OXSM, 3-oxoacyl-[acyl-carrier-protein] synthase, mitochondrial in Felis catus [A0ABI7X152]

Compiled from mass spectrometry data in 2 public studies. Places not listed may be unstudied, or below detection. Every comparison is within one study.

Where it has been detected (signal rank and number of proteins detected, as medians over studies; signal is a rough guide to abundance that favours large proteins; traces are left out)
  renal cortex — no. 760 of 2600 (1 study)
  renal medulla — no. 760 of 2400 (1 study)
  oocytes — no. 1200 of 3200 (1 study)